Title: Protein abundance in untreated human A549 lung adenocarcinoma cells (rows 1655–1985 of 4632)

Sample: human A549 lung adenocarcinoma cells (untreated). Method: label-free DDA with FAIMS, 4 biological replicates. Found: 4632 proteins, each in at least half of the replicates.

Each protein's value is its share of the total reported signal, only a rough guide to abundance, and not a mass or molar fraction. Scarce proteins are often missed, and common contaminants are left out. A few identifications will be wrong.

rank	gene	share (ppm)
1655	GIPC1	60
1656	C3orf38	60
1657	TTC1	60
1658	NUP188	59
1659	CTBP1	59
1660	WDR36	59
1661	BRCC3	59
1662	CSNK2B	59
1663	KIF4A	59
1664	GTF3C1	59
1665	PRPSAP2	59
1666	GALM	59
1667	KRR1	58
1668	WDR3	58
1669	PARP4	58
1670	GDA	58
1671	GALE	58
1672	CCDC47	58
1673	CIRBP	58
1674	THUMPD3	58
1675	COPS5	58
1676	DHCR7	58
1677	LSM7	58
1678	PRKRA	58
1679	DHX36	58
1680	UBQLN1	58
1681	RPLP1	58
1682	NDUFA8	57
1683	S100A13	57
1684	EBP	57
1685	NAA25	57
1686	HDAC2	57
1687	P3H1	57
1688	AIP	57
1689	CD59	57
1690	CEMIP2	57
1691	PSME4	57
1692	NUCB2	57
1693	ARRB1	57
1694	TP53BP1	57
1695	TMED4	57
1696	GNAI3	57
1697	MRPL19	57
1698	PTK2	57
1699	ADI1	57
1700	MRPL21	57
1701	CPSF3	57
1702	PFKM	56
1703	SPATS2L	56
1704	SNRPC	56
1705	WBP11	56
1706	CAP2	56
1707	AIFM2	56
1708	WDR43	56
1709	NUP133	56
1710	LAMP1	56
1711	CSTF1	56
1712	PLA2G4A	56
1713	NOL11	56
1714	RPS29	56
1715	ACBD3	56
1716	PFDN1	56
1717	PLOD3	55
1718	AKR1A1	55
1719	THOC2	55
1720	PHIP	55
1721	COX6B1	55
1722	ATP5MG	55
1723	RAI14	55
1724	POLR1G	55
1725	IRGQ	55
1726	RAB34	55
1727	BROX	55
1728	PCID2	55
1729	PBK	55
1730	TRIM26	55
1731	GBA1	55
1732	ATP5PF	55
1733	BMS1	54
1734	NUP153	54
1735	ABHD10	54
1736	CRELD1	54
1737	NT5DC1	54
1738	RAP1GDS1	54
1739	PABPN1	54
1740	MTA2	54
1741	DTD1	54
1742	SLC25A1	54
1743	ITPKB	54
1744	PMPCA	54
1745	ALDH16A1	54
1746	CSTF2	53
1747	DHX57	53
1748	HTATSF1	53
1749	CDC42BPB	53
1750	TXNDC12	53
1751	PTGES2	53
1752	PYCR3	53
1753	SNX12	53
1754	SEC61B	53
1755	PPIE	53
1756	ATP6V1G1	53
1757	UBE3C	53
1758	SOD2	53
1759	HSPA14	53
1760	SF3B4	53
1761	GPC1	53
1762	RHOA	53
1763	SNU13	53
1764	ABCD3	53
1765	SEPTIN8	53
1766	PPAT	53
1767	WDR91	52
1768	MAP2K2	52
1769	LUZP1	52
1770	LAS1L	52
1771	IMPA2	52
1772	NRCAM	52
1773	ATAD3B	52
1774	MYO5A	52
1775	COPS3	52
1776	POLR1A	52
1777	ANAPC7	52
1778	PDCD4	52
1779	FERMT2	52
1780	CDH2	52
1781	SEC23B	52
1782	GATD3B	52
1783	WASH2P	52
1784	MCMBP	52
1785	TM9SF2	51
1786	ILK	51
1787	TMED2	51
1788	GUK1	51
1789	COX6A1	51
1790	SLC25A24	51
1791	PMVK	51
1792	VPS16	51
1793	EPS15L1	51
1794	SGPL1	51
1795	EIF2B4	51
1796	HTRA1	51
1797	POFUT1	51
1798	ACAA1	51
1799	PCNP	51
1800	KNTC1	51
1801	UCHL3	51
1802	PGP	51
1803	NT5DC3	51
1804	LIG3	51
1805	FXR2	51
1806	QKI	51
1807	NAXE	51
1808	NPC2	51
1809	NCAPG	50
1810	MOB1B	50
1811	MAP7	50
1812	NOL6	50
1813	SYAP1	50
1814	SCAMP1	50
1815	DNM2	50
1816	FADS1	50
1817	MLPH	50
1818	EPS8	50
1819	POLDIP2	50
1820	APPL1	50
1821	BAX	50
1822	UBE2O	50
1823	M6PR	50
1824	HK2	50
1825	PMPCB	49
1826	POLD1	49
1827	YARS2	49
1828	NDUFA5	49
1829	EXOSC2	49
1830	TMEM109	49
1831	PMM2	49
1832	RFC2	49
1833	P4HA1	49
1834	HS1BP3	49
1835	XPOT	49
1836	ACADSB	49
1837	RIF1	49
1838	FANCI	49
1839	RAB1A	49
1840	PAPOLA	48
1841	MFF	48
1842	PQBP1	48
1843	SLC12A2	48
1844	LSS	48
1845	AATF	48
1846	KPNA3	48
1847	TACO1	48
1848	OXSR1	48
1849	NDUFA11	48
1850	MRPL13	48
1851	CAB39	48
1852	ACSL1	48
1853	HEXB	48
1854	DIDO1	48
1855	DNAJC13	48
1856	COX6C	48
1857	LIG1	48
1858	HMOX2	48
1859	CDC23	48
1860	TATDN1	48
1861	CD9	48
1862	PPP6C	48
1863	TSFM	48
1864	ABCC4	48
1865	RRP9	48
1866	EXOSC6	48
1867	TRA2A	48
1868	UCK2	48
1869	COPG2	48
1870	FHL2	47
1871	CBX1	47
1872	PRKACA	47
1873	ZC3H11A	47
1874	SNRPB2	47
1875	NFKB2	47
1876	PAWR	47
1877	BAIAP2L1	47
1878	EMG1	47
1879	AGK	47
1880	ASAH1	47
1881	CYP51A1	47
1882	DDI2	47
1883	BUD31	47
1884	CHERP	47
1885	RPP30	47
1886	DST	47
1887	GTF3C4	47
1888	EMC2	47
1889	PPP3CA	47
1890	ATP6AP1	47
1891	SMARCC1	47
1892	RRM2	47
1893	MAGEA4	46
1894	TUBGCP2	46
1895	FKBP10	46
1896	CARS2	46
1897	GNS	46
1898	DRG2	46
1899	CCDC124	46
1900	NDUFA13	46
1901	SEH1L	46
1902	SLC25A4	46
1903	SIPA1L3	46
1904	SF3A2	46
1905	MRPS34	46
1906	WDR77	46
1907	SAFB	46
1908	LXN	45
1909	P4HA2	45
1910	ABR	45
1911	EIF2B1	45
1912	GTPBP1	45
1913	IGSF8	45
1914	HMGA1	45
1915	PRXL2A	45
1916	SRPK1	45
1917	MTX2	45
1918	SNX5	45
1919	RAB3GAP2	45
1920	TBL3	45
1921	RHOG	45
1922	RAB11B	44
1923	UBFD1	44
1924	SON	44
1925	ABI1	44
1926	MPHOSPH10	44
1927	LPCAT1	44
1928	TPM2	44
1929	RAVER1	44
1930	YBX3	44
1931	TRMT1L	44
1932	KIF2A	44
1933	ITGA6	44
1934	GOPC	44
1935	CUL1	44
1936	COL1A1	44
1937	TOMM22	44
1938	IK	44
1939	UQCRB	44
1940	SRSF11	44
1941	DYNLL1	44
1942	POLR2C	43
1943	B4GALT1	43
1944	SCCPDH	43
1945	PSAP	43
1946	NDRG1	43
1947	UQCRH	43
1948	ATP6V0D1	43
1949	SIGMAR1	43
1950	PODXL	43
1951	DAZAP1	43
1952	KPNA6	43
1953	HEXA	43
1954	ATOX1	43
1955	METTL16	43
1956	NAE1	43
1957	KPNA1	43
1958	TOM1L1	43
1959	CKB	43
1960	ABCC2	42
1961	AK4	42
1962	PAK4	42
1963	NEDD4	42
1964	ENOPH1	42
1965	RNASEH2A	42
1966	IMPA1	42
1967	LARP4	42
1968	U2SURP	42
1969	ACSL4	42
1970	PPIH	42
1971	RELA	42
1972	WDR82	42
1973	POLA2	42
1974	CSTF3	42
1975	NPTN	42
1976	EIF1AX	42
1977	SRGAP1	42
1978	SLC27A4	42
1979	CDK11A	41
1980	PLRG1	41
1981	UBE2E3	41
1982	EMC8	41
1983	AAAS	41
1984	ELOB	41
1985	AHCTF1	41